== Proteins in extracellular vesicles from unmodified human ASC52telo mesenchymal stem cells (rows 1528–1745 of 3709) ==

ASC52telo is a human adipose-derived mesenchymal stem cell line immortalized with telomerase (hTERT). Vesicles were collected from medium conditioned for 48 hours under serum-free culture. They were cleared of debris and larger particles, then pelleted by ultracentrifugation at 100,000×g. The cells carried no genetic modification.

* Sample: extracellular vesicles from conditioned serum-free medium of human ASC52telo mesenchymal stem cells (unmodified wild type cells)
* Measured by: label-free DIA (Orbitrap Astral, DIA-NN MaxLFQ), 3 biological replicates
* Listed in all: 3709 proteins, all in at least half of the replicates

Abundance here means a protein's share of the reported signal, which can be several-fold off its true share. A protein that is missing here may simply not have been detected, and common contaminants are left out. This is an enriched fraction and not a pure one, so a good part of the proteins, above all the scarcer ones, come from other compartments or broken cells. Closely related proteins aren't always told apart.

gene_name	description	abundance (ppm)	annotated_in
RPA1	Replication protein A 70 kDa DNA-binding subunit	35	nucleus and pml body
SEMA3F	Semaphorin-3F	35	secreted
CPNE3	Copine-3	35	nucleus and cytoplasm
SDF2	Stromal cell-derived factor 2	34	secreted
XRN2	5'-3' exoribonuclease 2	34	nucleus and nucleolus
TOP1	DNA topoisomerase 1	34	nucleus and nucleolus
TMEM47	Transmembrane protein 47	34	membrane and cell junction
RAP2B/RAP2C/RAP2A	Ras-related protein Rap-2b	34	recycling endosome membrane
PTGR1	Prostaglandin reductase 1	34	cytoplasm
BCCIP	BRCA2 and CDKN1A-interacting protein	34	nucleus and cytoplasm
CANT1	Soluble calcium-activated nucleotidase 1	34	endoplasmic reticulum and Golgi
SRSF9	Serine/arginine-rich splicing factor 9	34	nucleus
RPS23	Small ribosomal subunit protein uS12	34	cytoplasm and cytosol
GOLGA3	Golgin subfamily A member 3	34	cytoplasm and Golgi
PTPN12	Tyrosine-protein phosphatase non-receptor type 12	34	cytoplasm and cell junction
PIN4	Peptidyl-prolyl cis-trans isomerase NIMA-interacting 4	34	nucleus and nucleolus
SMC2	Structural maintenance of chromosomes protein 2	34	nucleus and cytoplasm
SNTB2	Beta-2-syntrophin	34	membrane and cytoplasmic vesicle
FXR1	RNA-binding protein FXR1	34	cytoplasm and cytoplasmic ribonucleoprotein granule
PEF1	Peflin	34	cytoplasm and endoplasmic reticulum
THOP1	Thimet oligopeptidase	34	cytoplasm
VPS28	Vacuolar protein sorting-associated protein 28 homolog	34	cell membrane and late endosome membrane
STK24	Serine/threonine-protein kinase 24	34	cytoplasm and nucleus
PRMT5	Protein arginine N-methyltransferase 5	34	cytoplasm and nucleus
MCM3	DNA replication licensing factor MCM3	34	nucleus and chromosome
CHMP1A	Charged multivesicular body protein 1a	34	cytoplasm and endosome membrane
SERPINI1	Neuroserpin	34	secreted and cytoplasmic vesicle
SERPINB8	Serpin B8	34	cytoplasm
ARSA	Arylsulfatase A	34	endoplasmic reticulum and lysosome
SEMA3B	Semaphorin-3B	34	secreted and endoplasmic reticulum
RHEB	GTP-binding protein Rheb	34	endomembrane system and lysosome
CUTC	Copper homeostasis protein cutC homolog	34	cytoplasm and nucleus
PICALM	Phosphatidylinositol-binding clathrin assembly protein	34	cell membrane and membrane
FKBP4	Peptidyl-prolyl cis-trans isomerase FKBP4	34	cytoplasm and cytosol
TOR1B	Torsin-1B	34	endoplasmic reticulum and nucleus
USP7	Ubiquitin carboxyl-terminal hydrolase 7	34	nucleus and cytoplasm
ITGA7	Integrin alpha-7	33	membrane
RAB8A/RAB8B	Ras-related protein Rab-8A	33	cell membrane and Golgi
ATP2B1	Plasma membrane calcium-transporting ATPase 1	33	cell membrane and basolateral cell membrane
UTP15	U3 small nucleolar RNA-associated protein 15 homolog	33	nucleus and nucleolus
SH3BGRL	Adapter SH3BGRL	33	cytoplasm and cytosol
SNX6	Sorting nexin-6	33	early endosome and early endosome membrane
SEMA5A	Semaphorin-5A	33	membrane
JPT2	Jupiter microtubule associated homolog 2	33	cytoplasm and nucleus
NRG1	Pro-neuregulin-1, membrane-bound isoform	33	cell membrane and secreted
AKR1C3/AKR1C1/AKR1C2	Aldo-keto reductase family 1 member C3	33	cytoplasm
DNMT1	DNA (cytosine-5)-methyltransferase 1	33	nucleus
SNAP23	Synaptosomal-associated protein 23	33	cell membrane and synapse
FARSB	Phenylalanine--tRNA ligase beta subunit	33	cytoplasm
G3BP2	Ras GTPase-activating protein-binding protein 2	33	cytoplasm and stress granule
EFHD2	EF-hand domain-containing protein D2	33	membrane raft
TRIOBP	TRIO and F-actin-binding protein	33	nucleus and cytoplasm
HPCAL1/HPCA	Hippocalcin-like protein 1	33	membrane
PYM1	Partner of Y14 and mago	33	cytoplasm and nucleus
PRNP	Major prion protein	33	cell membrane and Golgi
NLN	Neurolysin, mitochondrial	33	mitochondrion and cytoplasm
RAB21	Ras-related protein Rab-21	33	endoplasmic reticulum and Golgi
CAB39	Calcium-binding protein 39	33	cytoplasm
KHSRP	Far upstream element-binding protein 2	33	nucleus and cytoplasm
PPFIBP1/PPFIBP2	Liprin-beta-1	33	cytoplasm and cell cortex
FLII	Protein flightless-1 homolog	33	nucleus and cytoplasm
RHOG	Rho-related GTP-binding protein RhoG	33	cell membrane
IFITM3/IFITM2/IFITM1	Interferon-induced transmembrane protein 3	33	cell membrane and late endosome membrane
CCDC25	Coiled-coil domain-containing protein 25	32	cell membrane and endomembrane system
DAZAP1	DAZ-associated protein 1	32	cytoplasm and nucleus
STX19	Syntaxin-19	32	cell membrane and cytoplasm
PDLIM1	PDZ and LIM domain protein 1	32	cytoplasm and cytoskeleton
B3GLCT	Beta-1,3-glucosyltransferase	32	endoplasmic reticulum
ADAM17	Disintegrin and metalloproteinase domain-containing protein 17	32	cell membrane
HEBP2	Heme-binding protein 2	32	cytoplasm and mitochondrion
ELOB	Elongin-B	32	nucleus
BPNT2	Golgi-resident adenosine 3',5'-bisphosphate 3'-phosphatase	32	Golgi
SH3KBP1	SH3 domain-containing kinase-binding protein 1	32	cytoplasm and cytoskeleton
NHLRC2	NHL repeat-containing protein 2	32	cytoplasm and cytosol
CTSF	Cathepsin F	32	lysosome
ABCF1	ATP-binding cassette sub-family F member 1	32	cytoplasm and nucleus
RAB23	Ras-related protein Rab-23	32	cell membrane and cytoplasm
ARL6IP1	ADP-ribosylation factor-like protein 6-interacting protein 1	32	endomembrane system and endoplasmic reticulum
ANTXR2	Anthrax toxin receptor 2	32	cell membrane and endoplasmic reticulum
FAM180A	Protein FAM180A	32	secreted
DDB2	DNA damage-binding protein 2	32	nucleus and chromosome
PPP1R18	Phostensin	32	cytoplasm and cytoskeleton
PTPA	Serine/threonine-protein phosphatase 2A activator	32	cytoplasm and nucleus
ITGA11	Integrin alpha-11	32	membrane
PPM1G	Protein phosphatase 1G	32	cytoplasm and membrane
STK10	Serine/threonine-protein kinase 10	32	cell membrane
RCC1	Regulator of chromosome condensation	32	nucleus and chromosome
RPL34	Large ribosomal subunit protein eL34	32	cytoplasm and cytosol
SSRP1	FACT complex subunit SSRP1	32	nucleus and nucleolus
CD2AP	CD2-associated protein	32	cytoplasm and cytoskeleton
STAT3	Signal transducer and activator of transcription 3	32	cytoplasm and nucleus
CRKL	Crk-like protein	32	
KPNA1	Importin subunit alpha-5	31	cytoplasm and nucleus
FIBIN	Fin bud initiation factor homolog	31	secreted and Golgi
RPL13AP3/RPL13A	Putative ribosomal protein uL13-like	31	
GPRC5A	Retinoic acid-induced protein 3	31	cell membrane and cytoplasmic vesicle membrane
TBCB	Tubulin-folding cofactor B	31	cytoplasm and cytoskeleton
RPS10	Small ribosomal subunit protein eS10	31	cytoplasm and nucleus
GXYLT1	Glucoside xylosyltransferase 1	31	membrane
DNAJB4/DNAJB1	DnaJ homolog subfamily B member 4	31	cytoplasm and cell membrane
IKBKG	NF-kappa-B essential modulator	31	cytoplasm and nucleus
HNRNPUL1	Heterogeneous nuclear ribonucleoprotein U-like protein 1	31	nucleus
DLAT	Dihydrolipoyllysine-residue acetyltransferase component of pyruvate dehydrogenase complex, mitochondrial	31	mitochondrion
DPT	Dermatopontin	31	secreted and extracellular space
MMRN1	Multimerin-1	31	secreted
METAP2	Methionine aminopeptidase 2	31	cytoplasm
PPP1R12A	Protein phosphatase 1 regulatory subunit 12A	31	cytoplasm and cytoskeleton
USP47	Ubiquitin carboxyl-terminal hydrolase 47	31	cytoplasm
EPHA2	Ephrin type-A receptor 2	31	cell membrane and cell projection
SERPINB7	Serpin B7	31	cytoplasm
SIRPA	Tyrosine-protein phosphatase non-receptor type substrate 1	31	membrane
RPL13	Large ribosomal subunit protein eL13	31	cytoplasm
AGL	Glycogen debranching enzyme	31	cytoplasm
ANTXR1	Anthrax toxin receptor 1	31	cell membrane and cell projection
FAM50A	Protein FAM50A	31	nucleus
SMARCC2	SWI/SNF complex subunit SMARCC2	31	nucleus
TXNRD2	Thioredoxin reductase 2, mitochondrial	31	mitochondrion
NQO2	Ribosyldihydronicotinamide dehydrogenase [quinone]	31	cytoplasm
ARG1	Arginase-1	31	cytoplasm and cytoplasmic granule
SLC31A1	High affinity copper uptake protein 1	31	cell membrane and early endosome membrane
PFAS	Phosphoribosylformylglycinamidine synthase	31	cytoplasm
JCHAIN	Immunoglobulin J chain	31	secreted
TP53BP1	TP53-binding protein 1	31	nucleus and chromosome
RTRAF	RNA transcription, translation and transport factor protein	30	nucleus and cytoplasm
SPPL2A	Signal peptide peptidase-like 2A	30	late endosome membrane and lysosome
ADGRE5	Adhesion G protein-coupled receptor E5	30	cell membrane and secreted
ACP1	Low molecular weight phosphotyrosine protein phosphatase	30	cytoplasm
BZW2	eIF5-mimic protein 1	30	cytoplasm
TSPAN9	Tetraspanin-9	30	membrane
PSMG2	Proteasome assembly chaperone 2	30	nucleus
FAT4	Protocadherin Fat 4	30	membrane
RPL21	Large ribosomal subunit protein eL21	30	cytoplasm and cytosol
WASHC2C/WASHC2A	WASH complex subunit 2C	30	early endosome membrane and cell membrane
CKAP5	Cytoskeleton-associated protein 5	30	cytoplasm and cytoskeleton
B3GNT9	UDP-GlcNAc:betaGal beta-1,3-N-acetylglucosaminyltransferase 9	30	Golgi
SYPL1	Synaptophysin-like protein 1	30	cytoplasmic vesicle membrane and melanosome
TMEM119	Transmembrane protein 119	30	cell membrane and cytoplasm
UBXN1	UBX domain-containing protein 1	30	cytoplasm
IFI16	Gamma-interferon-inducible protein 16	30	nucleus and cytoplasm
PFKL	ATP-dependent 6-phosphofructokinase, liver type	30	cytoplasm
FUBP3	Far upstream element-binding protein 3	30	nucleus
NDST1	Bifunctional heparan sulfate N-deacetylase/N-sulfotransferase 1	30	Golgi
MPZL1	Myelin protein zero-like protein 1	30	membrane
NRK	Nik-related protein kinase	30	
RAB6A	Ras-related protein Rab-6A	30	Golgi and cytoplasmic vesicle
EML1	Echinoderm microtubule-associated protein-like 1	30	cytoplasm and perinuclear region
STRN	Striatin	30	cytoplasm and membrane
SRP68	Signal recognition particle subunit SRP68	30	cytoplasm and nucleus
DNM3/DNM2	Dynamin-3	30	cytoplasm and cytoskeleton
AIMP2	Aminoacyl tRNA synthase complex-interacting multifunctional protein 2	30	cytoplasm and cytosol
HNRNPH2	Heterogeneous nuclear ribonucleoprotein H2	29	nucleus and nucleoplasm
DCTN3	Dynactin subunit 3	29	cytoplasm and cytoskeleton
GCNT1	Beta-1,3-galactosyl-O-glycosyl-glycoprotein beta-1,6-N-acetylglucosaminyltransferase	29	Golgi
ACOT13	Acyl-coenzyme A thioesterase 13	29	cytoplasm and cytosol
RHOC	Rho-related GTP-binding protein RhoC	29	cell membrane and cleavage furrow
NMT1/NMT2	Glycylpeptide N-tetradecanoyltransferase 1	29	cytoplasm and cytosol
TJP1	Tight junction protein 1	29	cell membrane and cell junction
CHMP2B	Charged multivesicular body protein 2b	29	cytoplasm and cytosol
COPG2	Coatomer subunit gamma-2	29	cytoplasm and cytosol
PTN	Pleiotrophin	29	secreted
RFTN1	Raftlin	29	cell membrane and cytoplasm
WNT5B	Protein Wnt-5b	29	secreted and extracellular space
JAM3	Junctional adhesion molecule C	29	cell membrane and cell junction
MAN1A2	Mannosyl-oligosaccharide 1,2-alpha-mannosidase IB	29	Golgi
NAA11/NAA10	N-alpha-acetyltransferase 11	28	cytoplasm and nucleus
PRPF8	Pre-mRNA-processing-splicing factor 8	28	nucleus
ANGPTL4	Angiopoietin-related protein 4	28	secreted and extracellular space
CTPS1/CTPS2	CTP synthase 1	28	cytoplasm and cytosol
TIMM13	Mitochondrial import inner membrane translocase subunit Tim13	28	mitochondrion
SMARCD3/SMARCD1/SMARCD2	SWI/SNF-related matrix-associated actin-dependent regulator of chromatin subfamily D member 3	28	nucleus
NCSTN	Nicastrin	28	membrane and cytoplasmic vesicle membrane
HLA-C	HLA class I histocompatibility antigen, C alpha chain	28	cell membrane and endoplasmic reticulum
SMARCE1	SWI/SNF-related matrix-associated actin-dependent regulator of chromatin subfamily E member 1	28	nucleus
CARHSP1	Calcium-regulated heat-stable protein 1	28	cytoplasm and p-body
MAN2B2	Epididymis-specific alpha-mannosidase	28	secreted
SH3PXD2B	SH3 and PX domain-containing protein 2B	28	cytoplasm and cell projection
AGTRAP	Type-1 angiotensin II receptor-associated protein	28	endoplasmic reticulum and Golgi
H1-0	Histone H1.0	28	nucleus and chromosome
PCCB	Propionyl-CoA carboxylase beta chain, mitochondrial	28	mitochondrion
ROCK1	Rho-associated protein kinase 1	28	cytoplasm and cytoskeleton
SMOC1	SPARC-related modular calcium-binding protein 1	28	secreted and extracellular space
RBBP4	Histone-binding protein RBBP4	28	nucleus and chromosome
MAP2K1/MAP2K2	Dual specificity mitogen-activated protein kinase kinase 1	28	cytoplasm and cytoskeleton
CRAT	Carnitine O-acetyltransferase	28	endoplasmic reticulum and peroxisome
NAMPT	Nicotinamide phosphoribosyltransferase	28	nucleus and cytoplasm
RPL28	Large ribosomal subunit protein eL28	28	cytoplasm
ABHD14B	Putative protein-lysine deacylase ABHD14B	28	cytoplasm and nucleus
SLC39A10	Zinc transporter ZIP10	28	cell membrane and apical cell membrane
PCDHGB4	Protocadherin gamma-B4	28	cell membrane
VPS26B	Vacuolar protein sorting-associated protein 26B	28	cytoplasm and membrane
LRRC40	Leucine-rich repeat-containing protein 40	28	
SLK	STE20-like serine/threonine-protein kinase	28	cytoplasm
SNRPA1	U2 small nuclear ribonucleoprotein A'	28	nucleus
MTREX	Exosome RNA helicase MTR4	28	nucleus and nucleoplasm
RAP1A	Ras-related protein Rap-1A	28	cell membrane and cytoplasm
NHERF1	Na(+)/H(+) exchange regulatory cofactor NHE-RF1	28	cytoplasm and apical cell membrane
NCBP1	Nuclear cap-binding protein subunit 1	28	nucleus and cytoplasm
F13A1	Coagulation factor XIII A chain	28	cytoplasm and secreted
SLC15A4	Solute carrier family 15 member 4	28	lysosome and endosome membrane
U2AF2	Splicing factor U2AF 65 kDa subunit	28	nucleus
TMEM109	Voltage-gated monoatomic cation channel TMEM109	28	nucleus and endoplasmic reticulum
VDAC1	Non-selective voltage-gated ion channel VDAC1	28	mitochondrion and cell membrane
DR1	Protein Dr1	27	nucleus
TRIR	Telomerase RNA component interacting RNase	27	
MCM7	DNA replication licensing factor MCM7	27	nucleus and chromosome
SLC1A4	Neutral amino acid transporter A	27	membrane and melanosome
CCDC50	Coiled-coil domain-containing protein 50	27	cytoplasm
SEC23B	Protein transport protein Sec23B	27	cytoplasmic vesicle and copii-coated vesicle membrane
PPP1CC	Serine/threonine-protein phosphatase PP1-gamma catalytic subunit	27	cytoplasm and nucleus
POP1	Ribonucleases P/MRP protein subunit POP1	27	nucleus and nucleolus
ACSL4	Long-chain-fatty-acid--CoA ligase 4	27	mitochondrion and peroxisome
LYZ	Lysozyme C	27	secreted
UEVLD	Ubiquitin-conjugating enzyme E2 variant 3	27	
PFDN5	Prefoldin subunit 5	27	nucleus and cytoplasm
PTK2	Focal adhesion kinase 1	27	cell junction and focal adhesion
NAPA	Alpha-soluble NSF attachment protein	27	cell membrane
UPF1	Regulator of nonsense transcripts 1	27	cytoplasm and p-body
MAD2L1	Mitotic spindle assembly checkpoint protein MAD2A	27	nucleus and chromosome